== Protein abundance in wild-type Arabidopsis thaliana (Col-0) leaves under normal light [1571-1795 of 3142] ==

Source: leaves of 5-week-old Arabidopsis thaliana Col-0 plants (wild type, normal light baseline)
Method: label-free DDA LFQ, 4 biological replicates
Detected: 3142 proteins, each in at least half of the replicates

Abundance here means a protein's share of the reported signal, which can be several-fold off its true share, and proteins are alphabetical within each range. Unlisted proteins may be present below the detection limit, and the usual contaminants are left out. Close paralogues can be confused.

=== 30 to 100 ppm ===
Acyl-coenzyme A oxidase 3, peroxisomal (ACX3); AP-1 complex subunit mu-2 (AP1M2); Probable transcriptional regulatory protein At2g25830 (At2g25830); Uncharacterized protein (At2g34310); (thale cress) hypothetical protein (At3g09580); Transducin family protein / WD-40 repeat family protein (At3g18860); Nicalin (At3g44330); (thale cress) hypothetical protein (At3g59980); CASP-like protein 1E1 (At4g15630); Acetylornithine deacetylase (At4g17830); Glycerol kinase (At4g38225); AT4g39150/T22F8_50 (At4g39150); DUF1995 domain protein, putative (DUF1995) (At5g27560); AT5G41970; Dihydrolipoyllysine-residue succinyltransferase component of 2-oxoglutarate dehydrogenase complex 1, mitochondrial (At5g55070); Thioredoxin superfamily protein (At5g65840); ATP synthase protein MI25 (ATP4); Binding partner of ACD11 1 (BPA1); 4-hydroxy-tetrahydrodipicolinate reductase 1, chloroplastic (DAPB1); Dirigent protein 20 (DIR20/DIR22); Dynamin-2B (DRP2B); Ferredoxin C 1, chloroplastic (FDC1); Peptidyl-prolyl cis-trans isomerase FKBP12 (FKBP12); Fumarate hydratase 2 (FUM2); Histone deacetylase HDT2 (HDT2); Dehydrin HIRD11 (HIRD11); Protein HLB1 (HLB1); Hydroxymethylglutaryl-CoA synthase (HMGS).
Hsp70-Hsp90 organizing protein 1 (HOP1); Importin subunit alpha-1 (IMPA1); Protein LOW PSII ACCUMULATION 1, chloroplastic (LPA1); Multiple organellar RNA editing factor 8, chloroplastic/mitochondrial (MORF8); Cytochrome b (MT-CYB); Nuclear transport factor 2A (NTF2A); Lysine--tRNA ligase, chloroplastic/mitochondrial (OVA5); Protein disulfide-isomerase 2-3 (PDIL2-3); Probable pyridoxal 5'-phosphate synthase subunit PDX2 (PDX2); Phospholipase D delta (PLDDELTA); Photosynthetic NDH subunit of lumenal location 2, chloroplastic (PNSL2); Serine/threonine-protein phosphatase PP2A-3 catalytic subunit (PP2A3/PP2A4); Protochlorophyllide-dependent translocon component 52, chloroplastic (PTC52); Insulin-degrading enzyme-like 1, peroxisomal (PXM16); Rho-N domain-containing protein 1, chloroplastic (RHON1); Large ribosomal subunit protein uL1z (RPL10AA/RPL10AC); Large ribosomal subunit protein uL13w (RPL13AD); DNA-directed RNA polymerase subunit beta (rpoB); Small ribosomal subunit protein uS19x (RPS15D); Glycine-rich RNA-binding protein RZ1A (RZ1A); Probable inactive shikimate kinase like 2, chloroplastic (SKL2); Starch synthase 3, chloroplastic/amyloplastic (SS3); Synaptotagmin-5 (SYT5); Protein TOPLESS (TPL/TPR1); Enhancer of mRNA-decapping protein 4 (VCS).

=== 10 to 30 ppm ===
4-coumarate--CoA ligase-like 7 (4CLL7); ABC transporter F family member 1 (ABCF1); ABC transporter F family member 3 (ABCF3); Nuclear cap-binding protein subunit 1 (ABH1); Probable ADP-ribosylation factor GTPase-activating protein AGD9 (AGD9); ATPase 3, plasma membrane-type (AHA3); THO complex subunit 4B (ALY2); Allene oxide cyclase 1, chloroplastic (AOC1); ATP sulfurylase 2 (APS2); Dynamin-like protein ARC5 (ARC5); Acireductone dioxygenase 3 (ARD3/ARD2); ADP-ribosylation factor-like protein 8a (ARL8A); Actin-related protein 4 (ARP4); Probable methyltransferase PMT8 (At1g04430); UBA domain-containing protein (At1g04850); Dihydrolipoyllysine-residue acetyltransferase component 3 of pyruvate dehydrogenase complex, mitochondrial (At1g54220); (thale cress) hypothetical protein (At1g56580); Putative transferase At1g60990, chloroplastic (At1g60990); Transmembrane protein, putative (DUF2358) (At1g65230); Endoglucanase 10 (At1g75680); (thale cress) hypothetical protein (At1g78150); (thale cress) hypothetical protein (At2g20920); AT2G23670; 5'-deoxynucleotidase (At2g23820); (thale cress) hypothetical protein (At2g25670); Uncharacterized protein At2g27730, mitochondrial (At2g27730); Tropinone reductase homolog At2g29340 (At2g29340); Alpha/beta-Hydrolases superfamily protein (At2g32520); (thale cress) hypothetical protein (At2g34560); Arginine biosynthesis bifunctional protein ArgJ, chloroplastic (At2g37500).
Adenine nucleotide alpha hydrolases-like superfamily protein (At2g47710); (thale cress) hypothetical protein (At3g12345); AT3g15090/K15M2_24 (At3g15090); Aldose 1-epimerase (At3g17940); AT3G18035; Putative WD-repeat protein (At3g21540); Initiation factor 4F subunit (DUF1350) (At3g43540); Lipoyl-binding domain-containing protein (At3g56130); TBCC domain-containing protein 1 (At3g57890); AT4G12320; Berberine bridge enzyme-like 19 (At4g20830); Dihydrolipoyllysine-residue succinyltransferase component of 2-oxoglutarate dehydrogenase complex 2, mitochondrial (At4g26910); Uncharacterized protein At4g31340 (At4g31340); AT4G36530 protein (At4g36530); NADH dehydrogenase [ubiquinone] iron-sulfur protein 7, mitochondrial (At5g11770); 3-oxo-5-alpha-steroid 4-dehydrogenase family protein (At5g16010); NAD-dependent epimerase/dehydratase domain-containing protein (At5g19440); Uncharacterized protein (At5g19860); Uncharacterized protein At5g23110 (At5g23110); ARM repeat superfamily protein (At5g36230); Uncharacterized protein (At5g42765); Rubredoxin-like superfamily protein (At5g51010); Probable NADH dehydrogenase [ubiquinone] 1 alpha subcomplex subunit 5, mitochondrial (At5g52840); Thylakoid lumenal 15.0 kDa protein 2, chloroplastic (At5g52970); Putative 4-hydroxy-4-methyl-2-oxoglutarate aldolase 3 (At5g56260); NAD-dependent epimerase/dehydratase domain-containing protein (At5g58490); AT5G60160; AT5g66420/K1F13_7 (At5g66420); Acid beta-fructofuranosidase 3, vacuolar (BFRUCT3); Beta-galactosidase 8 (BGAL8).
Auxin transport protein BIG (BIG); DExH-box ATP-dependent RNA helicase DExH12 (BRR2A); Serine/threonine-protein kinase BSK1 (BSK1); Protein ECERIFERUM 26 (CER26); NADH dehydrogenase [ubiquinone] 1 beta subcomplex subunit 9 (CIB22); ATP-dependent Clp protease ATP-binding subunit CLPT2, chloroplastic (CLPT2); Calvin cycle protein CP12-1, chloroplastic (CP12-1); Calvin cycle protein CP12-2, chloroplastic (CP12-2); Protein CHAPERONE-LIKE PROTEIN OF POR1, chloroplastic (CPP1); Protein CHLORORESPIRATORY REDUCTION 6, chloroplastic (CRR6); Cysteine-rich repeat secretory protein 55 (CRRSP55); Protein CROWDED NUCLEI 1 (CRWN1); Carboxyl-terminal-processing peptidase 2, chloroplastic (CTPA2); Cytochrome c1 1, heme protein, mitochondrial (CYC1-1); Cytochrome c1 2, heme protein, mitochondrial (CYC1-2); Probable cytosolic oligopeptidase A (CYOP); Peptidyl-prolyl cis-trans isomerase CYP19-4 (CYP19-4); Cytochrome P450 84A1 (CYP84A1); Cytochrome P450 86A2 (CYP86A2); Cytochrome P450 97B3, chloroplastic (CYP97B3); Protein decapping 5 (DCP5); Phragmoplastin DRP1E (DRP1E); Exocyst complex component EXO70A1 (EXO70A1); Protein FATTY ACID EXPORT 1, chloroplastic (FAX1); Ferrochelatase-2, chloroplastic (FC2); Fructokinase-like 2, chloroplastic (FLN2); Protein FLUORESCENT IN BLUE LIGHT, chloroplastic (FLU); Gamma carbonic anhydrase 1, mitochondrial (GAMMACA1); ATPase GET3A (GET3A); Gamma-glutamyl hydrolase 2 (GGH2).
Glycerol kinase (GLPK); Glutamyl-tRNA reductase-binding protein, chloroplastic (GLUTRBP); 14-3-3-like protein GF14 omega (GRF2); 14-3-3-like protein GF14 phi (GRF4); Glutathione S-transferase U27 (GSTU27); 2-hydroxyacyl-CoA lyase (HACL); Hypersensitive-induced response protein 4 (HIR4); Hsp70-Hsp90 organizing protein 2 (HOP2); Histone H3.1 (HTR2/At1g13370/At5g65350/…); Immune-associated nucleotide-binding protein 9 (IAN9); Indole-3-glycerol phosphate synthase, chloroplastic (IGPS); 3-isopropylmalate dehydrogenase 3, chloroplastic (IMDH3); Inositol-3-phosphate synthase isozyme 1 (IPS1); Aromatic aminotransferase ISS1 (ISS1); Jacalin-related lectin 5 (JAL5); Long chain acyl-CoA synthetase 8 (LACS8); L-type lectin-domain containing receptor kinase IV.1 (LECRK41); Protein disulfide-isomerase LQY1, chloroplastic (LQY1); LysM domain-containing GPI-anchored protein 1 (LYM1); 1,4-dihydroxy-2-naphthoyl-CoA synthase, peroxisomal (MENB); Mitochondrial Rho GTPase 1 (MIRO1); Probable mitochondrial-processing peptidase subunit alpha-2, chloroplastic/mitochondrial (MPPalpha2); Diphosphomevalonate decarboxylase MVD1, peroxisomal (MVD1); NAD(P)H-quinone oxidoreductase subunit J, chloroplastic (ndhJ); NAP1-related protein 1 (NRP1); Nuclear transport factor 2 (NTF2); Nudix hydrolase 3 (NUDT3); GTP-binding protein OBGC, chloroplastic (OBGL); Outer envelope protein 80, chloroplastic (OEP80); Light-harvesting complex-like protein OHP1, chloroplastic (OHP1).
Oxysterol-binding protein-related protein 3C (ORP3C); Dolichyl-diphosphooligosaccharide--protein glycosyltransferase subunit 1A (OST1A); Pheophorbide a oxygenase, chloroplastic (PAO); Protein PIGMENT DEFECTIVE 338, chloroplastic (PDE338); Protein disulfide-isomerase 5-2 (PDIL5-2); Sister chromatid cohesion protein PDS5 homolog C (PDS5C); Peroxidase 31 (PER31); Pyrophosphate--fructose 6-phosphate 1-phosphotransferase subunit alpha 2 (PFP-ALPHA2); Prohibitin-3, mitochondrial (PHB3); Pyridoxal kinase (PK); Plastidial pyruvate kinase 3, chloroplastic (PKP3); Serine/threonine-protein phosphatase 2A 65 kDa regulatory subunit A beta isoform (PP2AA2); PsbP domain-containing protein 2, chloroplastic (PPD2); Probable glucan 1,3-alpha-glucosidase (PSL5); Phosphatidylinositol 3,4,5-trisphosphate 3-phosphatase and protein-tyrosine-phosphatase PTEN2A (PTEN2A); Phosphoribosylformylglycinamidine cyclo-ligase, chloroplastic (PUR5); Phosphoribosylaminoimidazole-succinocarboxamide synthase, chloroplastic (PUR7); Plant UBX domain-containing protein 10 (PUX10); Ran-binding protein 1 homolog a (RANBP1A); Probable cysteine protease RD21B (RD21B); DEAD-box ATP-dependent RNA helicase 38 (RH38); Monofunctional riboflavin biosynthesis protein RIBA 2, chloroplastic (RIBA2); Monofunctional riboflavin biosynthesis protein RIBA 3, chloroplastic (RIBA3); Large ribosomal subunit protein eL24y (RPL24B); Large ribosomal subunit protein eL33z (RPL35AB/RPL35AA); DNA-directed RNA polymerase subunit beta' (rpoC1); Small ribosomal subunit protein eS10z (RPS10A); Small ribosomal subunit protein eS10y (RPS10B); Small ribosomal subunit protein uS11x (RPS14C); Small ribosomal subunit protein eS19z (RPS19A).
Small ribosomal subunit protein uS10y (RPS20B); Small ribosomal subunit protein eS21z (RPS21B); Small ribosomal subunit protein eS21y (RPS21C); Secretory carrier-associated membrane protein 3 (SCAMP3); Serine carboxypeptidase-like 42 (SCPL42); Protein transport protein SEC13 homolog A (SEC13A); Protein transport protein SEC23 F (SEC23F); Cytosolic sulfotransferase 16 (SOT16); Sugar transport protein 1 (STP1); Rhodanese-like domain-containing protein 4A, chloroplastic (STR4A); Syntaxin-132 (SYP132); Syntaxin-71 (SYP71); Eukaryotic translation initiation factor 3 subunit K (TIF3K1); Toll/interleukin-1 receptor-like protein (TIR); Mitochondrial import receptor subunit TOM40-1 (TOM40-1); UDP-glucose 6-dehydrogenase 3 (UGD3); UDP-glycosyltransferase 74D1 (UGT74D1); Flavonol-3-O-rhamnosyltransferase (UGT78D1); UMP-CMP kinase 3 (UMK3); Uroporphyrinogen-III synthase, chloroplastic (UROS); Tocopherol cyclase, chloroplastic (VTE1); D-ribulose kinase (XK1).